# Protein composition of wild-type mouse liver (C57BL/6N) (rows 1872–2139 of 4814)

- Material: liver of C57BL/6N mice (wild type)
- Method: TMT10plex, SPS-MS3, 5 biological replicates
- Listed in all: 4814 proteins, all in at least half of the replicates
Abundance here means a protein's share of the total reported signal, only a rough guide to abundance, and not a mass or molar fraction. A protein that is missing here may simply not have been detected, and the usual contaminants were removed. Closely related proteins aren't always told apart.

| Symbol | Protein id | Name | Amount (ppm) |
| --- | --- | --- | --- |
| Ugt3a2 | Q8JZZ0 | UDP-glucuronosyltransferase 3A2 | 69 |
| Ppil1 | Q9D0W5 | Peptidyl-prolyl cis-trans isomerase-like 1 | 69 |
| Pfkfb1 | P70266 | 6-phosphofructo-2-kinase/fructose-2,6-bisphosphatase 1 | 69 |
| Vps36 | Q91XD6 | Vacuolar protein-sorting-associated protein 36 | 69 |
| Fip1l1 | Q9D824 | Pre-mRNA 3'-end-processing factor FIP1 | 69 |
| Baz2b | A2AUY4 | Bromodomain adjacent to zinc finger domain protein 2B | 69 |
| Nup214 | Q80U93 | Nuclear pore complex protein Nup214 | 69 |
| Ywhab | Q9CQV8 | 14-3-3 protein beta/alpha | 69 |
| Flot2 | Q60634 | Flotillin-2 | 69 |
| Fahd2a | Q3TC72 | Oxaloacetate tautomerase Fahd2a, mitochondrial | 69 |
| Ppp1r2 | Q9DCL8 | Protein phosphatase inhibitor 2 | 69 |
| Lims1 | Q99JW4 | LIM and senescent cell antigen-like-containing domain protein 1 | 69 |
| Stat3 | P42227 | Signal transducer and activator of transcription 3 | 69 |
| H2az2/H2az1 | Q3THW5 | Histone H2A.V | 69 |
| Lamp2 | P17047 | Lysosome-associated membrane glycoprotein 2 | 69 |
| Nmral1 | Q8K2T1 | NmrA-like family domain-containing protein 1 | 69 |
| Pdzd11 | Q9CZG9 | PDZ domain-containing protein 11 | 68 |
| Mtfp1 | Q9CRB8 | Mitochondrial fission process protein 1 | 68 |
| Ptk2 | P34152 | Focal adhesion kinase 1 | 68 |
| Sec24c | G3X972 | SEC24 homolog C, COPII coat complex component | 68 |
| Adss2 | P46664 | Adenylosuccinate synthetase isozyme 2 | 68 |
| Pea15 | Q62048 | Astrocytic phosphoprotein PEA-15 | 68 |
| Tnip2 | Q99JG7 | TNFAIP3-interacting protein 2 | 68 |
| Ppat | Q8CIH9 | Amidophosphoribosyltransferase | 68 |
| Sf3b3 | Q921M3 | Splicing factor 3B subunit 3 | 68 |
| Xpnpep1 | Q6P1B1 | Xaa-Pro aminopeptidase 1 | 68 |
| Pik3ap1 | Q9EQ32 | Phosphoinositide 3-kinase adapter protein 1 | 68 |
| Nags | Q8R4H7 | N-acetylglutamate synthase, mitochondrial | 68 |
| Tubb5 | P99024 | Tubulin beta-5 chain | 68 |
| Napa | Q9DB05 | Alpha-soluble NSF attachment protein | 68 |
| Thnsl2 | Q80W22 | Threonine synthase-like 2 | 68 |
| Gnpda1 | O88958 | Glucosamine-6-phosphate deaminase 1 | 68 |
| Prkra | Q9WTX2 | Interferon-inducible double-stranded RNA-dependent protein kinase activator A | 68 |
| Stk24 | Q99KH8 | Serine/threonine-protein kinase 24 | 67 |
| Atp6v1g1 | Q9CR51 | V-type proton ATPase subunit G 1 | 67 |
| Taf15 | Q8BQ46 | TAF15 RNA polymerase II, TATA box binding protein (TBP)-associated factor | 67 |
| Mfn1 | Q811U4 | Mitofusin-1 | 67 |
| Mrc1 | Q61830 | Macrophage mannose receptor 1 | 67 |
| Bola1 | Q9D8S9 | BolA-like protein 1 | 67 |
| Wasf2 | Q8BH43 | Actin-binding protein WASF2 | 67 |
| Pik3r1 | P26450 | Phosphatidylinositol 3-kinase regulatory subunit alpha | 67 |
| Ncln | Q8VCM8 | BOS complex subunit NCLN | 67 |
| Sepsecs | Q6P6M7 | O-phosphoseryl-tRNA(Sec) selenium transferase | 67 |
| Gbp3 | Q61107 | Guanylate-binding protein 3 | 67 |
| Myo1e | E9Q634 | Unconventional myosin-Ie | 67 |
| Ppip5k2 | E9Q9J4 | Inositol hexakisphosphate and diphosphoinositol-pentakisphosphate kinase | 67 |
| Tgfbr2 | Q62312 | TGF-beta receptor type-2 | 66 |
| Hsd3b3/Hsd3b2/Hsd3b6 | P26150 | 3 beta-hydroxysteroid dehydrogenase/Delta 5-->4-isomerase type 3 | 66 |
| Fkbp1a | P26883 | Peptidyl-prolyl cis-trans isomerase FKBP1A | 66 |
| Agfg2 | Q80WC7 | Arf-GAP domain and FG repeat-containing protein 2 | 66 |
| Bcas2 | Q9D287 | Pre-mRNA-splicing factor SPF27 | 66 |
| Tmed7 | E9Q7G1 | Transmembrane emp24 domain-containing protein 7 | 66 |
| Rps26 | P62855 | Small ribosomal subunit protein eS26 | 66 |
| Washc1 | Q8VDD8 | WASH complex subunit 1 | 66 |
| Mbnl1 | A0A0A6YWB0 | Muscleblind like splicing regulator 1 | 66 |
| Sgk2 | Q9QZS5 | Serine/threonine-protein kinase Sgk2 | 66 |
| Gamt | O35969 | Guanidinoacetate N-methyltransferase | 66 |
| Zfr | O88532 | Zinc finger RNA-binding protein | 66 |
| Pin4 | Q9CWW6 | Peptidyl-prolyl cis-trans isomerase NIMA-interacting 4 | 66 |
| Ddost | O54734 | Dolichyl-diphosphooligosaccharide--protein glycosyltransferase 48 kDa subunit | 66 |
| Rad23a | P54726 | UV excision repair protein RAD23 homolog A | 66 |
| Hars2 | Q99KK9 | Histidine--tRNA ligase, mitochondrial | 66 |
| Hsd17b11 | Q9EQ06 | Estradiol 17-beta-dehydrogenase 11 | 66 |
| Hectd1 | Q69ZR2 | E3 ubiquitin-protein ligase HECTD1 | 66 |
| Rpl22l1 | Q9D7S7 | Ribosomal protein eL22-like 1 | 66 |
| Psmb4 | P99026 | Proteasome subunit beta type-4 | 66 |
| Mup3 | P04939 | Major urinary protein 3 | 66 |
| Gdi1 | P50396 | Rab GDP dissociation inhibitor alpha | 65 |
| Errfi1 | Q99JZ7 | ERBB receptor feedback inhibitor 1 | 65 |
| Fam50a | Q9WV03 | Protein FAM50A | 65 |
| Eef1e1 | Q9D1M4 | Eukaryotic translation elongation factor 1 epsilon-1 | 65 |
| Parva | Q9EPC1 | Alpha-parvin | 65 |
| Cops5 | O35864 | COP9 signalosome complex subunit 5 | 65 |
| Kpna3 | O35344 | Importin subunit alpha-4 | 65 |
| Mavs | Q8VCF0 | Mitochondrial antiviral-signaling protein | 65 |
| Gps1 | Q99LD4 | COP9 signalosome complex subunit 1 | 65 |
| Chmp1b1 | Q99LU0 | Charged multivesicular body protein 1B1 | 65 |
| Mospd2 | Q9CWP6 | Motile sperm domain-containing protein 2 | 65 |
| H2-Q10 | P01898 | H-2 class I histocompatibility antigen, Q10 alpha chain | 65 |
| Sdhaf2 | Q8C6I2 | Succinate dehydrogenase assembly factor 2, mitochondrial | 65 |
| Cyp2c23 | E9Q5K4 | Cytochrome P450 2C44 | 65 |
| Rab6a | P35279 | Ras-related protein Rab-6A | 65 |
| Cyp2d22 | Q9JKY7 | Cytochrome P450 | 65 |
| Pon3 | Q62087 | Serum paraoxonase/lactonase 3 | 65 |
| Igkc | P01837 | Immunoglobulin kappa constant | 65 |
| Mtarc1 | Q9CW42 | Mitochondrial amidoxime-reducing component 1 | 65 |
| Usp10 | P52479 | Ubiquitin carboxyl-terminal hydrolase 10 | 65 |
| Serpina3n | Q91WP6 | Serine protease inhibitor A3N | 65 |
| Lgals3 | P16110 | Galectin-3 | 65 |
| Arf6 | P62331 | ADP-ribosylation factor 6 | 65 |
| Mlycd | Q99J39 | Malonyl-CoA decarboxylase, mitochondrial | 65 |
| Glrx5 | Q80Y14 | Glutaredoxin-related protein 5, mitochondrial | 64 |
| Lamtor1 | Q9CQ22 | Ragulator complex protein LAMTOR1 | 64 |
| Rala | P63321 | Ras-related protein Ral-A | 64 |
| Zc3h11a | Q6NZF1 | Zinc finger CCCH domain-containing protein 11A | 64 |
| Scrn2 | Q8VCA8 | Secernin-2 | 64 |
| Drg2 | Q9QXB9 | Developmentally-regulated GTP-binding protein 2 | 64 |
| Dnajc11 | Q5U458 | DnaJ homolog subfamily C member 11 | 64 |
| Map2k2 | Q63932 | Dual specificity mitogen-activated protein kinase kinase 2 | 64 |
| Q91Z58 | Q91Z58 | Uncharacterized protein C6orf132 homolog | 64 |
| Hprt1 | P00493 | Hypoxanthine-guanine phosphoribosyltransferase | 64 |
| Scamp1 | Q8K021 | Secretory carrier-associated membrane protein 1 | 64 |
| Sdf4 | Q61112 | 45 kDa calcium-binding protein | 64 |
| Aimp2 | Q8R010 | Aminoacyl tRNA synthase complex-interacting multifunctional protein 2 | 64 |
| Nudt21 | Q9CQF3 | Cleavage and polyadenylation specificity factor subunit 5 | 64 |
| Synrg | Q5SV85 | Synergin gamma | 64 |
| Mrps11 | Q9DCA2 | Small ribosomal subunit protein uS11m | 64 |
| Optn | Q8K3K8 | Optineurin | 64 |
| Lin7c | O88952 | Protein lin-7 homolog C | 64 |
| Rnf181 | Q9CY62 | E3 ubiquitin-protein ligase RNF181 | 64 |
| Rab8a | P55258 | Ras-related protein Rab-8A | 63 |
| Tbl2 | Q9R099 | Transducin beta-like protein 2 | 63 |
| Mrpl39 | Q9JKF7 | Large ribosomal subunit protein mL39 | 63 |
| Psmb3 | Q9R1P1 | Proteasome subunit beta type-3 | 63 |
| Rab5c | P35278 | Ras-related protein Rab-5C | 63 |
| Nat8f1 | E9PUL7 | N-acetyltransferase 8 (GCN5-related) family member 1 | 63 |
| Lsm4 | Q9QXA5 | U6 snRNA-associated Sm-like protein LSm4 | 63 |
| Ptprf | A2A8L5 | Receptor-type tyrosine-protein phosphatase F | 63 |
| Nasp | Q99MD9 | Nuclear autoantigenic sperm protein | 63 |
| Gstm7 | Q80W21 | Glutathione S-transferase Mu 7 | 63 |
| Pf4 | Q9Z126 | Platelet factor 4 | 63 |
| Lzic | Q8K3C3 | Protein LZIC | 63 |
| Gusb | P12265 | Beta-glucuronidase | 62 |
| Vps25 | Q9CQ80 | Vacuolar protein-sorting-associated protein 25 | 62 |
| Naxd | Q9CZ42 | ATP-dependent (S)-NAD(P)H-hydrate dehydratase | 62 |
| Arfgap1 | Q9EPJ9 | ADP-ribosylation factor GTPase-activating protein 1 | 62 |
| Phactr4 | Q501J7 | Phosphatase and actin regulator 4 | 62 |
| Cse1l | Q9ERK4 | Exportin-2 | 62 |
| Ifitm3/Ifitm2 | Q9CQW9 | Interferon-induced transmembrane protein 3 | 62 |
| Lsr | Q99KG5 | Lipolysis-stimulated lipoprotein receptor | 62 |
| Rac1/Rac3 | P63001 | Ras-related C3 botulinum toxin substrate 1 | 62 |
| Man2b2 | O54782 | Epididymis-specific alpha-mannosidase | 62 |
| Parp14 | Q2EMV9 | Protein mono-ADP-ribosyltransferase PARP14 | 62 |
| Prkar1a | Q9DBC7 | cAMP-dependent protein kinase type I-alpha regulatory subunit | 62 |
| Ppil2 | Q9D787 | RING-type E3 ubiquitin-protein ligase PPIL2 | 62 |
| Commd9 | Q8K2Q0 | COMM domain-containing protein 9 | 62 |
| Prpf4 | Q9DAW6 | U4/U6 small nuclear ribonucleoprotein Prp4 | 61 |
| Znf326 | O88291 | DBIRD complex subunit ZNF326 | 61 |
| Mrpl19 | Q9D338 | Large ribosomal subunit protein bL19m | 61 |
| Klkb1 | P26262 | Plasma kallikrein | 61 |
| Sult1c2 | Q9D939 | Sulfotransferase 1C2 | 61 |
| Jpt2 | Q6PGH2 | Jupiter microtubule associated homolog 2 | 61 |
| Fads2 | Q9Z0R9 | Acyl-CoA 6-desaturase | 61 |
| Srp19 | Q9D7A6 | Signal recognition particle 19 kDa protein | 61 |
| Sdf2l1 | Q9ESP1 | Stromal cell-derived factor 2-like protein 1 | 61 |
| Ece1 | Q4PZA2 | Endothelin-converting enzyme 1 | 61 |
| Znfx1 | Q8R151 | NFX1-type zinc finger-containing protein 1 | 61 |
| Nt5c | Q9JM14 | 5'(3')-deoxyribonucleotidase, cytosolic type | 61 |
| Mat2b | Q99LB6 | Methionine adenosyltransferase 2 subunit beta | 61 |
| Mrpl41 | Q9CQN7 | Large ribosomal subunit protein mL41 | 61 |
| Armc1 | Q9D7A8 | Armadillo repeat-containing protein 1 | 61 |
| Ctif | E9Q1U6 | CBP80/20-dependent translation initiation factor | 61 |
| Prorsd1 | Q9D820 | Prolyl-tRNA synthetase associated domain-containing protein 1 | 61 |
| Cul5 | Q9D5V5 | Cullin-5 | 61 |
| Bola3 | Q8CEI1 | BolA-like protein 3 | 61 |
| Inf2 | Q0GNC1 | Inverted formin-2 | 61 |
| Opa3 | Q505D7 | Optic atrophy 3 protein homolog | 61 |
| Ptrh2 | Q8R2Y8 | Peptidyl-tRNA hydrolase 2, mitochondrial | 60 |
| Psmf1 | Q8BHL8 | Proteasome inhibitor PI31 subunit | 60 |
| Stx5 | Q8K1E0 | Syntaxin-5 | 60 |
| Erh | P84089 | Enhancer of rudimentary homolog | 60 |
| Grsf1 | Q8C5Q4 | G-rich sequence factor 1 | 60 |
| Akap1 | O08715 | A-kinase anchor protein 1, mitochondrial | 60 |
| Ctsl | P06797 | Procathepsin L | 60 |
| Rufy1 | Q8BIJ7 | RUN and FYVE domain-containing protein 1 | 60 |
| Pon2 | Q62086 | Serum paraoxonase/arylesterase 2 | 60 |
| Lsm8 | Q6ZWM4 | U6 snRNA-associated Sm-like protein LSm8 | 60 |
| Tf | Q921I1 | Serotransferrin | 60 |
| Atl2 | Q6PA06 | Atlastin-2 | 60 |
| Slc22a30 | Q96LX3 | Solute carrier family 22, member 30 | 60 |
| Glyr1 | Q922P9 | Cytokine-like nuclear factor N-PAC | 59 |
| Adh4 | Q9QYY9 | All-trans-retinol dehydrogenase [NAD(+)] ADH4 | 59 |
| Otulin | Q3UCV8 | Ubiquitin thioesterase otulin | 59 |
| Steap4 | Q923B6 | Metalloreductase STEAP4 | 59 |
| Mink1 | Q9JM52 | Misshapen-like kinase 1 | 59 |
| Apol9a | Q8VDU3 | Apol9a protein | 59 |
| Tmt1a | Q8C6B0 | Methyltransferase like 7A1 | 59 |
| Cul2 | Q9D4H8 | Cullin-2 | 59 |
| Smap1 | Q91VZ6 | Stromal membrane-associated protein 1 | 59 |
| Ttc1 | Q91Z38 | Tetratricopeptide repeat protein 1 | 59 |
| Hnrnpdl | Q9Z130 | Heterogeneous nuclear ribonucleoprotein D-like | 59 |
| Rbbp7 | Q60973 | Histone-binding protein RBBP7 | 59 |
| Rab18 | P35293 | Ras-related protein Rab-18 | 59 |
| Emc2 | Q9CRD2 | ER membrane protein complex subunit 2 | 59 |
| Appl1 | Q8K3H0 | DCC-interacting protein 13-alpha | 59 |
| Ndufb7 | Q9CR61 | NADH dehydrogenase [ubiquinone] 1 beta subcomplex subunit 7 | 59 |
| Sf3b4 | Q8QZY9 | Splicing factor 3B subunit 4 | 59 |
| Ndufb6 | Q3UIU2 | NADH dehydrogenase [ubiquinone] 1 beta subcomplex subunit 6 | 58 |
| Shpk | Q9D5J6 | Sedoheptulokinase | 58 |
| Mif | P34884 | Macrophage migration inhibitory factor | 58 |
| Trip12 | G5E870 | E3 ubiquitin-protein ligase TRIP12 | 58 |
| Mrps27 | Q8BK72 | Small ribosomal subunit protein mS27 | 58 |
| Mrpl51 | Q9CPY1 | Large ribosomal subunit protein mL51 | 58 |
| Zhx2 | Q8C0C0 | Zinc fingers and homeoboxes protein 2 | 58 |
| Rab1b | Q9D1G1 | Ras-related protein Rab-1B | 58 |
| Faf1 | P54731 | FAS-associated factor 1 | 58 |
| Cd5l | Q9QWK4 | CD5 antigen-like | 58 |
| Otud4 | B2RRE7 | OTU domain-containing protein 4 | 58 |
| Faah | O08914 | Fatty-acid amide hydrolase 1 | 58 |
| Mrpl15 | Q9CPR5 | Large ribosomal subunit protein uL15m | 58 |
| Ylpm1 | Q9R0I7 | YLP motif-containing protein 1 | 58 |
| Zpr1 | Q62384 | Zinc finger protein ZPR1 | 58 |
| Sh3glb2 | Q8R3V5 | Endophilin-B2 | 58 |
| Hykk | Q5U5V2 | Hydroxylysine kinase | 58 |
| Otub1 | Q7TQI3 | Ubiquitin thioesterase OTUB1 | 58 |
| Mib1 | Q80SY4 | E3 ubiquitin-protein ligase MIB1 | 58 |
| Arsb | P50429 | Arylsulfatase B | 58 |
| Mlec | Q6ZQI3 | Malectin | 58 |
| Eml4 | Q3UMY5 | Echinoderm microtubule-associated protein-like 4 | 58 |
| Poldip2 | Q91VA6 | Polymerase delta-interacting protein 2 | 58 |
| Dnajb12 | Q9QYI4 | DnaJ homolog subfamily B member 12 | 57 |
| Clpb | Q60649 | Mitochondrial disaggregase | 57 |
| Rbm47 | Q91WT8 | RNA-binding protein 47 | 57 |
| Mtch2 | Q791V5 | Mitochondrial carrier homolog 2 | 57 |
| Lrg1 | Q91XL1 | Leucine-rich HEV glycoprotein | 57 |
| Fcho2 | Q3UQN2 | F-BAR domain only protein 2 | 57 |
| Txndc17 | Q9CQM5 | Thioredoxin domain-containing protein 17 | 57 |
| Adprs | Q8CG72 | ADP-ribosylhydrolase ARH3 | 57 |
| Sult1b1 | Q9QWG7 | Sulfotransferase 1B1 | 57 |
| Ate1 | Q9Z2A5 | Arginyl-tRNA--protein transferase 1 | 57 |
| Ube2k | P61087 | Ubiquitin-conjugating enzyme E2 K | 57 |
| Zc3h4 | Q6ZPZ3 | Zinc finger CCCH domain-containing protein 4 | 57 |
| Tor1aip1 | Q921T2 | Torsin-1A-interacting protein 1 | 57 |
| Rplp1 | P47955 | Large ribosomal subunit protein P1 | 57 |
| Mrpl33 | Q9CQP0 | Large ribosomal subunit protein bL33m | 57 |
| Itga5 | P11688 | Integrin alpha-5 | 57 |
| Zfand6 | Q9DCH6 | AN1-type zinc finger protein 6 | 57 |
| Slc22a1 | O08966 | Solute carrier family 22 member 1 | 57 |
| Commd10 | Q8JZY2 | COMM domain-containing protein 10 | 57 |
| Ado | Q6PDY2 | 2-aminoethanethiol dioxygenase | 57 |
| Bag5 | Q8CI32 | BAG family molecular chaperone regulator 5 | 57 |
| Hdgfl2 | Q3UMU9 | Hepatoma-derived growth factor-related protein 2 | 56 |
| Yap1 | P46938 | Transcriptional coactivator YAP1 | 56 |
| Gosr1 | O88630 | Golgi SNAP receptor complex member 1 | 56 |
| Serpinf1 | P97298 | Pigment epithelium-derived factor | 56 |
| Pawr | Q925B0 | PRKC apoptosis WT1 regulator protein | 56 |
| Hax1 | O35387 | HCLS1-associated protein X-1 | 56 |
| Ubxn6 | Q99PL6 | UBX domain-containing protein 6 | 56 |
| Dhx29 | Q6PGC1 | ATP-dependent RNA helicase DHX29 | 56 |
| Slc25a3 | Q8VEM8 | Solute carrier family 25 member 3 | 56 |
| Kpna2 | P52293 | Importin subunit alpha-1 | 56 |
| Hypk | Q9CR41 | Huntingtin-interacting protein K | 56 |
| Gprin3 | Q8BWS5 | G protein-regulated inducer of neurite outgrowth 3 | 56 |
| Ncor1 | Q60974 | Nuclear receptor corepressor 1 | 56 |
| Rnmt | Q9D0L8 | mRNA cap guanine-N(7) methyltransferase | 56 |
| Ccdc90b | Q8C3X2 | Coiled-coil domain-containing protein 90B, mitochondrial | 56 |
| Man1a1 | P45700 | Mannosyl-oligosaccharide 1,2-alpha-mannosidase IA | 56 |
| Nudt16 | Q6P3D0 | U8 snoRNA-decapping enzyme | 56 |
| Abi1 | Q8CBW3 | Abl interactor 1 | 56 |
| Tom1 | O88746 | Target of Myb1 membrane trafficking protein | 56 |
| Exosc10 | P56960 | Exosome complex component 10 | 56 |
| Galt | Q03249 | Galactose-1-phosphate uridylyltransferase | 56 |
| Add3 | Q9QYB5 | Gamma-adducin | 56 |
| Sec22b | O08547 | Vesicle-trafficking protein SEC22b | 56 |
| Sars2 | Q9JJL8 | Serine--tRNA ligase, mitochondrial | 56 |
| Fam98b | Q80VD1 | Protein FAM98B | 55 |
| Etfrf1 | Q91V16 | Electron transfer flavoprotein regulatory factor 1 | 55 |
| Akap8 | Q9DBR0 | A-kinase anchor protein 8 | 55 |
| Yme1l1 | O88967 | ATP-dependent zinc metalloprotease YME1L1 | 55 |
| Copg2 | Q9QXK3 | Coatomer subunit gamma-2 | 55 |
| Rdh9 | Q8K5C8 | Cis-retinol/androgen dehydrogenase type 3 | 55 |
| D8Ertd738e | Q8R1F0 | Leydig cell tumor 10 kDa protein homolog | 55 |
| Rbm15 | Q0VBL3 | RNA-binding protein 15 | 55 |
| C1qbp | O35658 | Complement component 1 Q subcomponent-binding protein, mitochondrial | 55 |
| Gmfb | Q9CQI3 | Glia maturation factor beta | 55 |
| Ifih1 | Q8R5F7 | Interferon-induced helicase C domain-containing protein 1 | 55 |
| Cnot3 | Q8K0V4 | CCR4-NOT transcription complex subunit 3 | 55 |
| Lypla2 | Q9WTL7 | Acyl-protein thioesterase 2 | 55 |